## Canis lupus Secretory carrier-associated membrane protein (SCAMP3)

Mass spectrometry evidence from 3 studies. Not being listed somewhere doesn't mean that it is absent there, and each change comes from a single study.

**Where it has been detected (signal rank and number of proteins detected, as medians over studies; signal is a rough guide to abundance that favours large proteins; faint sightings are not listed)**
• mammary tumor — no. 930 of 2000 (1 study)
• endothelial colony-forming cells — no. 2500 of 7200 (1 study)

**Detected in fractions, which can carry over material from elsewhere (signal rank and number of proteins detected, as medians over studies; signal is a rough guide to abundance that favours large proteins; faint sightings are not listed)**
• dog uterine stromal cells, extracellular vesicles — no. 640 of 2200 (1 study)